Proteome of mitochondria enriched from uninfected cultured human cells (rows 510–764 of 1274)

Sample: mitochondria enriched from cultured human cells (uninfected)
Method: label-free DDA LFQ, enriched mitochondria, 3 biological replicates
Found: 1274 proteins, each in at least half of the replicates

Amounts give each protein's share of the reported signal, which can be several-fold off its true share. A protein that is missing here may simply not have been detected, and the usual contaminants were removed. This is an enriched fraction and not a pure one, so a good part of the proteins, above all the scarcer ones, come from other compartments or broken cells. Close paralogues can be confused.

Rank	Gene	Protein name	Amount (%)	Detected in	Known location
510	EXOG	Nuclease EXOG, mitochondrial	0.027	3/3	mitochondrion
511	BCAP31	B-cell receptor-associated protein 31	0.027	3/3	endoplasmic reticulum
512	EIF1AX/EIF1AY	Eukaryotic translation initiation factor 1A, X-chromosomal	0.027	3/3	cytoplasm
513	CYB5R1	NADH-cytochrome b5 reductase 1	0.027	3/3	membrane
514	ABCB10	ATP-binding cassette sub-family B member 10, mitochondrial	0.027	3/3	mitochondrion
515	GK/GK3	Glycerol kinase	0.027	3/3	mitochondrion and nucleus
516	RCN2	Reticulocalbin-2	0.026	3/3	endoplasmic reticulum
517	TFB2M	Dimethyladenosine transferase 2, mitochondrial	0.026	3/3	mitochondrion
518	CYB5R3	NADH-cytochrome b5 reductase 3	0.026	3/3	endoplasmic reticulum and mitochondrion
519	MRPL20	Large ribosomal subunit protein bL20m	0.026	3/3	mitochondrion
520	SEC61B	Protein transport protein Sec61 subunit beta	0.026	3/3	endoplasmic reticulum
521	HMOX2	Heme oxygenase 2	0.026	3/3	microsome membrane and endoplasmic reticulum
522	MRPL52	Large ribosomal subunit protein mL52	0.026	3/3	mitochondrion
523	CALR	Calreticulin	0.026	3/3	endoplasmic reticulum and cytoplasm
524	ALDH2	Aldehyde dehydrogenase, mitochondrial	0.026	3/3	mitochondrion
525	RPL22L1	Ribosomal protein eL22-like	0.026	3/3	
526	MRPL34	Large ribosomal subunit protein bL34m	0.026	3/3	mitochondrion
527	AK4	Adenylate kinase 4, mitochondrial	0.026	3/3	mitochondrion
528	TRUB2	Pseudouridylate synthase TRUB2, mitochondrial	0.025	3/3	mitochondrion
529	PCK2	Phosphoenolpyruvate carboxykinase [GTP], mitochondrial	0.025	3/3	mitochondrion
530	TBRG4	FAST kinase domain-containing protein 4	0.025	3/3	mitochondrion
531	PUF60	Poly(U)-binding-splicing factor PUF60	0.025	3/3	nucleus
532	PDIA4	Protein disulfide-isomerase A4	0.025	3/3	endoplasmic reticulum and melanosome
533	RNF138	E3 ubiquitin-protein ligase RNF138	0.025	3/3	chromosome
534	LMNB1	Lamin-B1	0.025	3/3	nucleus
535	UTP18	U3 small nucleolar RNA-associated protein 18 homolog	0.025	3/3	nucleus and nucleolus
536	RPN2	Dolichyl-diphosphooligosaccharide--protein glycosyltransferase subunit 2	0.025	3/3	endoplasmic reticulum
537	NOB1	RNA-binding protein NOB1	0.024	3/3	nucleus
538	H2AC6	Histone H2A type 1-C	0.024	3/3	nucleus and chromosome
539	HARS1	Histidine--tRNA ligase, cytoplasmic	0.024	3/3	cytoplasm
540	MARCKSL1	MARCKS-related protein	0.024	3/3	cytoplasm and cytoskeleton
541	NME4	Nucleoside diphosphate kinase, mitochondrial	0.024	3/3	mitochondrion
542	OXA1L	Mitochondrial inner membrane protein OXA1L	0.023	3/3	mitochondrion
543	GPATCH1	G patch domain-containing protein 1	0.023	3/3	
544	PTPN1	Tyrosine-protein phosphatase non-receptor type 1	0.023	3/3	endoplasmic reticulum
545	RBM17	Splicing factor 45	0.023	3/3	nucleus
546	UQCR10	Cytochrome b-c1 complex subunit 9	0.023	3/3	mitochondrion
547	RAB11FIP1	Rab11 family-interacting protein 1	0.023	3/3	recycling endosome and cytoplasmic vesicle
548	MAP7	Ensconsin	0.023	3/3	cytoplasm and perinuclear region
549	UTP14A	U3 small nucleolar RNA-associated protein 14 homolog A	0.022	3/3	nucleus and nucleolus
550	GLS	Glutaminase kidney isoform, mitochondrial	0.022	3/3	mitochondrion and cytoplasm
551	MRPL12	Large ribosomal subunit protein bL12m	0.022	3/3	mitochondrion
552	TMED10	Transmembrane emp24 domain-containing protein 10	0.022	3/3	endoplasmic reticulum and Golgi
553	FAF2	FAS-associated factor 2	0.022	3/3	cytoplasm and lipid droplet
554	ACTC1/ACTA1/ACTG2/…	Actin, alpha cardiac muscle 1	0.022	3/3	cytoplasm and cytoskeleton
555	MORF4L1	Mortality factor 4-like protein 1	0.022	3/3	nucleus
556	H1-3	Histone H1.3	0.022	2/3	nucleus and chromosome
557	SFXN2	Sideroflexin-2	0.022	3/3	mitochondrion
558	CDC5L	Cell division cycle 5-like protein	0.022	3/3	nucleus and cytoplasm
559	NCLN	BOS complex subunit NCLN	0.021	3/3	endoplasmic reticulum
560	MTARC1	Mitochondrial amidoxime-reducing component 1	0.021	3/3	mitochondrion and membrane
561	MAVS	Mitochondrial antiviral-signaling protein	0.021	3/3	mitochondrion and peroxisome
562	RPL36A	Large ribosomal subunit protein eL42	0.021	3/3	cytoplasm
563	DDX41	Probable ATP-dependent RNA helicase DDX41	0.021	3/3	nucleus and cytoplasm
564	EMC1	ER membrane protein complex subunit 1	0.021	3/3	endoplasmic reticulum
565	SNRPD1	Small nuclear ribonucleoprotein Sm D1	0.021	3/3	cytoplasm and cytosol
566	HARS2	Histidine--tRNA ligase, mitochondrial	0.021	3/3	mitochondrion
567	FAM136A	Protein FAM136A	0.021	3/3	
568	PISD	Phosphatidylserine decarboxylase proenzyme, mitochondrial	0.021	3/3	mitochondrion and cytoplasm
569	SOD2	Superoxide dismutase [Mn], mitochondrial	0.021	3/3	mitochondrion
570	CMC1	COX assembly mitochondrial protein homolog	0.021	3/3	mitochondrion
571	SCCPDH	Saccharopine dehydrogenase-like oxidoreductase	0.021	3/3	
572	MICU1	Calcium uptake protein 1, mitochondrial	0.021	3/3	mitochondrion
573	GUF1	Translation factor GUF1, mitochondrial	0.021	3/3	mitochondrion
574	DDX21	Nucleolar RNA helicase 2	0.021	3/3	nucleus and nucleolus
575	MRPL49	Large ribosomal subunit protein mL49	0.021	3/3	mitochondrion
576	LYRM4	LYR motif-containing protein 4	0.021	3/3	mitochondrion and nucleus
577	AURKAIP1	Small ribosomal subunit protein mS38	0.021	3/3	mitochondrion and nucleus
578	TAMM41	Phosphatidate cytidylyltransferase, mitochondrial	0.02	3/3	mitochondrion
579	SUPV3L1	ATP-dependent RNA helicase SUPV3L1, mitochondrial	0.02	3/3	nucleus and mitochondrion
580	ACADSB	Short/branched chain specific acyl-CoA dehydrogenase, mitochondrial	0.02	3/3	mitochondrion
581	SRPRA	Signal recognition particle receptor subunit alpha	0.02	3/3	endoplasmic reticulum
582	MRFAP1	MORF4 family-associated protein 1	0.02	3/3	nucleus and cytoplasm
583	POLDIP2	Polymerase delta-interacting protein 2	0.02	3/3	mitochondrion and nucleus
584	SFXN4	Sideroflexin-4	0.02	3/3	mitochondrion
585	MCL1	Induced myeloid leukemia cell differentiation protein Mcl-1	0.02	3/3	membrane and cytoplasm
586	PRPF31	U4/U6 small nuclear ribonucleoprotein Prp31	0.02	3/3	nucleus and cajal body
587	TMEM126B	Complex I assembly factor TMEM126B, mitochondrial	0.02	3/3	mitochondrion
588	PCMT1	Protein-L-isoaspartate(D-aspartate) O-methyltransferase	0.019	3/3	cytoplasm and cytosol
589	SFPQ	Splicing factor, proline- and glutamine-rich	0.019	3/3	nucleus and cytoplasm
590	RPSA	Small ribosomal subunit protein uS2	0.019	3/3	cell membrane and cytoplasm
591	CDK5RAP1	Mitochondrial tRNA methylthiotransferase CDK5RAP1	0.019	3/3	mitochondrion
592	DNAJB6	DnaJ homolog subfamily B member 6	0.019	3/3	cytoplasm and perinuclear region
593	SART1	U4/U6.U5 tri-snRNP-associated protein 1	0.019	3/3	nucleus
594	NHP2	H/ACA ribonucleoprotein complex subunit 2	0.019	3/3	nucleus and nucleolus
595	PRKCSH	Glucosidase 2 subunit beta	0.019	3/3	endoplasmic reticulum
596	COX20	Cytochrome c oxidase assembly protein COX20, mitochondrial	0.019	3/3	mitochondrion
597	GCAT	2-amino-3-ketobutyrate coenzyme A ligase, mitochondrial	0.019	3/3	mitochondrion and nucleus
598	EEF1A1/EEF1A1P5	Elongation factor 1-alpha 1	0.019	3/3	cytoplasm and nucleus
599	G3BP1	Ras GTPase-activating protein-binding protein 1	0.019	3/3	cytoplasm and cytosol
600	RAN	GTP-binding nuclear protein Ran	0.019	3/3	nucleus and cytoplasm
601	EPPK1	Epiplakin	0.019	3/3	cytoplasm and cytoskeleton
602	EPRS1	Bifunctional glutamate/proline--tRNA ligase	0.018	3/3	cytoplasm and cytosol
603	NIPSNAP2	Protein NipSnap homolog 2	0.018	3/3	mitochondrion
604	RAB5C	Ras-related protein Rab-5C	0.018	3/3	cell membrane and early endosome membrane
605	TECR	Very-long-chain enoyl-CoA reductase	0.018	3/3	endoplasmic reticulum
606	TIMM10B	Mitochondrial import inner membrane translocase subunit Tim10 B	0.018	3/3	mitochondrion
607	TMX1	Thioredoxin-related transmembrane protein 1	0.018	3/3	endoplasmic reticulum and mitochondrion
608	NONO	Non-POU domain-containing octamer-binding protein	0.018	3/3	nucleus and nucleolus
609	NTPCR	Cancer-related nucleoside-triphosphatase	0.018	3/3	
610	G3BP2	Ras GTPase-activating protein-binding protein 2	0.018	3/3	cytoplasm and stress granule
611	CLPP	ATP-dependent Clp protease proteolytic subunit, mitochondrial	0.018	3/3	mitochondrion
612	NKAP/NKAPL	NF-kappa-B-activating protein	0.018	3/3	nucleus
613	DARS2	Aspartate--tRNA ligase, mitochondrial	0.018	3/3	mitochondrion
614	SRP72	Signal recognition particle subunit SRP72	0.018	3/3	cytoplasm and endoplasmic reticulum
615	ACOT2	Acyl-coenzyme A thioesterase 2, mitochondrial	0.017	3/3	mitochondrion
616	H2BC12	Histone H2B type 1-K	0.017	3/3	nucleus and chromosome
617	MRPS30	Large ribosomal subunit protein mL65	0.017	3/3	mitochondrion
618	PPIA	Peptidyl-prolyl cis-trans isomerase A	0.017	3/3	cytoplasm and secreted
619	HNRNPA3	Heterogeneous nuclear ribonucleoprotein A3	0.017	3/3	nucleus
620	FSAF1	40S small subunit processome assembly factor 1	0.017	3/3	chromosome and nucleus
621	SLC25A19	Mitochondrial thiamine pyrophosphate carrier	0.017	3/3	mitochondrion
622	CMC2	COX assembly mitochondrial protein 2 homolog	0.017	3/3	mitochondrion
623	ECI2	Enoyl-CoA delta isomerase 2	0.017	3/3	mitochondrion and peroxisome
624	HDLBP	Vigilin	0.017	3/3	cytoplasm and nucleus
625	ALDH5A1	Succinate-semialdehyde dehydrogenase, mitochondrial	0.017	3/3	mitochondrion
626	PDF	Peptide deformylase, mitochondrial	0.017	3/3	mitochondrion
627	UQCC6	Ubiquinol-cytochrome c reductase complex assembly factor 6	0.017	3/3	mitochondrion
628	EIF3D	Eukaryotic translation initiation factor 3 subunit D	0.017	3/3	cytoplasm
629	RPL39P5/RPL39	Putative ribosomal protein eL39-like 5	0.017	3/3	
630	NXF1	Nuclear RNA export factor 1	0.017	3/3	nucleus and nucleoplasm
631	NOMO1	BOS complex subunit NOMO1	0.016	3/3	endoplasmic reticulum
632	LTV1	Protein LTV1 homolog	0.016	3/3	cytoplasm
633	ATP1A1	Sodium/potassium-transporting ATPase subunit alpha-1	0.016	3/3	cell membrane and basolateral cell membrane
634	MMGT1	ER membrane protein complex subunit 5	0.016	3/3	endoplasmic reticulum and Golgi
635	MPC2	Mitochondrial pyruvate carrier 2	0.016	3/3	mitochondrion
636	MTG1	Mitochondrial ribosome-associated GTPase 1	0.016	3/3	mitochondrion
637	CHCHD10	Coiled-coil-helix-coiled-coil-helix domain-containing protein 10, mitochondrial	0.016	3/3	mitochondrion
638	MRPL54	Large ribosomal subunit protein mL54	0.016	3/3	mitochondrion
639	EIF3C/EIF3CL	Eukaryotic translation initiation factor 3 subunit C	0.016	3/3	cytoplasm
640	WARS2	Tryptophan--tRNA ligase, mitochondrial	0.016	3/3	mitochondrion
641	PCM1	Pericentriolar material 1 protein	0.016	3/3	cytoplasm and cytoskeleton
642	PRDX5	Peroxiredoxin-5, mitochondrial	0.016	3/3	mitochondrion and cytoplasm
643	MGME1	Mitochondrial genome maintenance exonuclease 1	0.016	3/3	mitochondrion
644	MFF	Mitochondrial fission factor	0.015	3/3	mitochondrion and peroxisome
645	MICU2	Calcium uptake protein 2, mitochondrial	0.015	3/3	mitochondrion
646	USP39	Ubiquitin carboxyl-terminal hydrolase 39	0.015	3/3	nucleus
647	CHDH	Choline dehydrogenase, mitochondrial	0.015	3/3	mitochondrion
648	CYB5A	Cytochrome b5	0.015	3/3	endoplasmic reticulum and microsome membrane
649	SMIM20	Small integral membrane protein 20	0.015	3/3	mitochondrion and secreted
650	RBM3	RNA-binding protein 3	0.015	3/3	nucleus and cytoplasm
651	EIF3A	Eukaryotic translation initiation factor 3 subunit A	0.015	3/3	cytoplasm
652	FDXR	NADPH:adrenodoxin oxidoreductase, mitochondrial	0.015	3/3	mitochondrion
653	MTFR1	Mitochondrial fission regulator 1	0.015	3/3	mitochondrion
654	SRRM1	Serine/arginine repetitive matrix protein 1	0.015	3/3	nucleus
655	ACSL4	Long-chain-fatty-acid--CoA ligase 4	0.015	3/3	mitochondrion and peroxisome
656	DEK	Protein DEK	0.015	2/3	nucleus
657	HSPA6	Heat shock 70 kDa protein 6	0.015	2/3	
658	GTPBP8	GTP-binding protein 8	0.015	3/3	
659	TRABD	TraB domain-containing protein	0.015	3/3	
660	PCBP2	Poly(rC) binding protein 2	0.015	3/3	
661	DIMT1	Dimethyladenosine transferase	0.015	3/3	nucleus and nucleoplasm
662	PET100	Protein PET100 homolog, mitochondrial	0.015	3/3	membrane and mitochondrion
663	TRIM28	Transcription intermediary factor 1-beta	0.015	3/3	nucleus
664	HNRNPK	Heterogeneous nuclear ribonucleoprotein K	0.015	3/3	cytoplasm and nucleus
665	MCUR1	Mitochondrial calcium uniporter regulator 1	0.014	3/3	mitochondrion
666	NSF	Vesicle-fusing ATPase	0.014	3/3	cytoplasm
667	GTF2B	Transcription initiation factor IIB	0.014	3/3	nucleus and chromosome
668	FAM204A	Protein FAM204A	0.014	3/3	
669	PPA2	Inorganic pyrophosphatase 2, mitochondrial	0.014	3/3	mitochondrion
670	BSG	Basigin	0.014	3/3	melanosome and cell membrane
671	CEBPZOS	Protein CEBPZOS	0.014	3/3	mitochondrion
672	H3-3A	Histone H3.3	0.014	3/3	nucleus and chromosome
673	DMAC2	Distal membrane-arm assembly complex protein 2	0.014	3/3	mitochondrion
674	SRSF3	Serine/arginine-rich splicing factor 3	0.014	3/3	nucleus and cytoplasm
675	GNB1	Guanine nucleotide-binding protein G(I)/G(S)/G(T) subunit beta-1	0.014	3/3	
676	ZNF281	Zinc finger protein 281	0.014	3/3	nucleus
677	MTCH1	Mitochondrial carrier homolog 1	0.014	3/3	mitochondrion
678	DDX47	Probable ATP-dependent RNA helicase DDX47	0.014	3/3	nucleus and nucleolus
679	MATR3	Matrin-3	0.014	3/3	nucleus
680	APMAP	Adipocyte plasma membrane-associated protein	0.013	3/3	membrane
681	RPS28	Small ribosomal subunit protein eS28	0.013	3/3	cytoplasm and cytosol
682	RARS2	Probable arginine--tRNA ligase, mitochondrial	0.013	3/3	mitochondrion
683	TSR3	18S rRNA aminocarboxypropyltransferase	0.013	3/3	cytoplasm
684	TIMM17B	Mitochondrial import inner membrane translocase subunit Tim17-B	0.013	3/3	mitochondrion
685	EMC2	ER membrane protein complex subunit 2	0.013	3/3	endoplasmic reticulum
686	HMOX1	Heme oxygenase 1	0.013	3/3	endoplasmic reticulum
687	SMIM12	Small integral membrane protein 12	0.013	3/3	membrane
688	METTL15	12S rRNA N(4)-cytidine methyltransferase METTL15	0.013	3/3	mitochondrion
689	SYNCRIP	Heterogeneous nuclear ribonucleoprotein Q	0.013	3/3	cytoplasm and microsome
690	KGD4	Alpha-ketoglutarate dehydrogenase component 4	0.013	3/3	mitochondrion
691	NDUFB8	NADH dehydrogenase [ubiquinone] 1 beta subcomplex subunit 8, mitochondrial	0.013	3/3	mitochondrion
692	H3-7	Histone H3-7	0.013	2/3	nucleus and chromosome
693	SYNJ2BP	Synaptojanin-2-binding protein	0.013	3/3	mitochondrion
694	CYP51A1	Lanosterol 14-alpha demethylase	0.013	3/3	endoplasmic reticulum and microsome membrane
695	MT-CO2	Cytochrome c oxidase subunit 2	0.013	3/3	mitochondrion
696	MMTAG2	Multiple myeloma tumor-associated protein 2	0.013	3/3	
697	MRRF	Ribosome-recycling factor, mitochondrial	0.012	3/3	mitochondrion
698	MRPL32	Large ribosomal subunit protein bL32m	0.012	3/3	mitochondrion
699	MOGS	Mannosyl-oligosaccharide glucosidase	0.012	3/3	endoplasmic reticulum
700	ARMCX3	Armadillo repeat-containing X-linked protein 3	0.012	3/3	mitochondrion and cytoplasm
701	ECH1	Delta(3,5)-Delta(2,4)-dienoyl-CoA isomerase, mitochondrial	0.012	3/3	mitochondrion and peroxisome
702	OTUD3	OTU domain-containing protein 3	0.012	3/3	cytoplasm and nucleus
703	MIA3	Transport and Golgi organization protein 1 homolog	0.012	3/3	endoplasmic reticulum
704	GSTK1	Glutathione S-transferase kappa 1	0.012	3/3	peroxisome
705	SRSF11	Serine/arginine-rich splicing factor 11	0.012	3/3	nucleus
706	WDR83	WD repeat domain-containing protein 83	0.012	3/3	cytoplasm and lysosome
707	MIX23	Protein MIX23	0.012	3/3	
708	RAP1B/RAP1BL	Ras-related protein Rap-1b	0.012	3/3	cell membrane and cytoplasm
709	HMGN4	High mobility group nucleosome-binding domain-containing protein 4	0.012	3/3	nucleus
710	SEC61G	Protein transport protein Sec61 subunit gamma	0.012	3/3	endoplasmic reticulum
711	FMC1	Protein FMC1 homolog	0.012	3/3	mitochondrion
712	SCFD1	Sec1 family domain-containing protein 1	0.012	3/3	cytoplasm and endoplasmic reticulum
713	ARL6IP4	ADP-ribosylation factor-like protein 6-interacting protein 4	0.012	3/3	nucleus and nucleolus
714	ZC3HAV1	Zinc finger CCCH-type antiviral protein 1	0.012	3/3	cytoplasm and nucleus
715	RBMX	RNA-binding motif protein, X chromosome	0.012	3/3	nucleus
716	TIMM22	Mitochondrial import inner membrane translocase subunit Tim22	0.012	3/3	mitochondrion
717	ZNF593	Zinc finger protein 593	0.012	3/3	nucleus and nucleolus
718	PDK3	[Pyruvate dehydrogenase (acetyl-transferring)] kinase isozyme 3, mitochondrial	0.012	3/3	mitochondrion
719	EMC7	Endoplasmic reticulum membrane protein complex subunit 7	0.012	3/3	endoplasmic reticulum
720	EIF6	Eukaryotic translation initiation factor 6	0.012	3/3	cytoplasm and nucleus
721	EIF3I	Eukaryotic translation initiation factor 3 subunit I	0.012	3/3	cytoplasm
722	PRKACA	cAMP-dependent protein kinase catalytic subunit alpha	0.012	3/3	cytoplasm and cell membrane
723	EIF4A1	Eukaryotic initiation factor 4A-I	0.012	3/3	cytoplasm and perinuclear region
724	NDUFA11	NADH dehydrogenase [ubiquinone] 1 alpha subcomplex subunit 11	0.012	3/3	mitochondrion
725	GCDH	Glutaryl-CoA dehydrogenase, mitochondrial	0.012	3/3	mitochondrion
726	SEC22B	Vesicle-trafficking protein SEC22b	0.011	3/3	endoplasmic reticulum and Golgi
727	PET117	Protein PET117 homolog, mitochondrial	0.011	3/3	mitochondrion
728	MAP9	Microtubule-associated protein 9	0.011	3/3	cytoplasm and cytoskeleton
729	ACOT9	Acyl-coenzyme A thioesterase 9, mitochondrial	0.011	3/3	mitochondrion
730	AARS2	Alanine--tRNA ligase, mitochondrial	0.011	3/3	mitochondrion
731	NSDHL	Sterol-4-alpha-carboxylate 3-dehydrogenase, decarboxylating	0.011	3/3	endoplasmic reticulum and lipid droplet
732	PRPF19	Pre-mRNA-processing factor 19	0.011	3/3	nucleus and nucleoplasm
733	HNRNPD	Heterogeneous nuclear ribonucleoprotein D0	0.011	3/3	nucleus and cytoplasm
734	DHX35	Probable ATP-dependent RNA helicase DHX35	0.011	3/3	
735	TCEANC2	Transcription elongation factor A N-terminal and central domain-containing protein 2	0.011	3/3	nucleus
736	RAB10	Ras-related protein Rab-10	0.011	3/3	cytoplasmic vesicle membrane and Golgi
737	EIF2S1	Eukaryotic translation initiation factor 2 subunit 1	0.011	3/3	cytoplasm and stress granule
738	BCL2L13	Bcl-2-like protein 13	0.011	3/3	mitochondrion and nucleus
739	TOP1	DNA topoisomerase 1	0.011	3/3	nucleus and nucleolus
740	AURKB	Aurora kinase B	0.011	3/3	nucleus and chromosome
741	DHRS4	Dehydrogenase/reductase SDR family member 4	0.011	3/3	peroxisome and nucleus
742	MTNAP1	Mitochondrial nucleoid-associated protein 1	0.011	3/3	mitochondrion
743	PRORP	Mitochondrial ribonuclease P catalytic subunit	0.011	3/3	mitochondrion
744	BYSL	Bystin	0.011	3/3	cytoplasm and nucleus
745	ALDH7A1	Alpha-aminoadipic semialdehyde dehydrogenase	0.011	3/3	cytoplasm and cytosol
746	AIMP1	Aminoacyl tRNA synthase complex-interacting multifunctional protein 1	0.011	3/3	nucleus and cytoplasm
747	DDX17	Probable ATP-dependent RNA helicase DDX17	0.011	3/3	nucleus and nucleolus
748	PRDX4	Peroxiredoxin-4	0.011	3/3	cytoplasm and endoplasmic reticulum
749	ZNF24	Zinc finger protein 24	0.011	3/3	nucleus
750	RMDN1	Regulator of microtubule dynamics protein 1	0.011	3/3	cytoplasm and cytoskeleton
751	EMG1	Ribosomal RNA small subunit methyltransferase NEP1	0.01	3/3	nucleus and nucleolus
752	PDHX	Pyruvate dehydrogenase protein X component, mitochondrial	0.01	3/3	mitochondrion
753	CNP	2',3'-cyclic-nucleotide 3'-phosphodiesterase	0.01	3/3	membrane and melanosome
754	HELLS	Lymphoid-specific helicase	0.01	3/3	nucleus
755	METTL8	tRNA N(3)-cytidine methyltransferase METTL8, mitochondrial	0.01	3/3	mitochondrion
756	HINT2	Adenosine 5'-monophosphoramidase HINT2	0.01	3/3	mitochondrion
757	HSD17B12	Very-long-chain 3-oxoacyl-CoA reductase	0.01	3/3	endoplasmic reticulum
758	PRRC2C	Protein PRRC2C	0.01	3/3	cytoplasm and stress granule
759	PTPMT1	Phosphatidylglycerophosphatase and protein-tyrosine phosphatase 1	0.01	3/3	mitochondrion
760	MRM2	rRNA methyltransferase 2, mitochondrial	0.01	3/3	mitochondrion
761	BAG6	Large proline-rich protein BAG6	0.01	3/3	cytoplasm and cytosol
762	TMEM126A	Transmembrane protein 126A	0.01	3/3	mitochondrion
763	HACD3	Very-long-chain (3R)-3-hydroxyacyl-CoA dehydratase 3	0.01	3/3	endoplasmic reticulum
764	ACOT13	Acyl-coenzyme A thioesterase 13	0.0099	3/3	cytoplasm and cytosol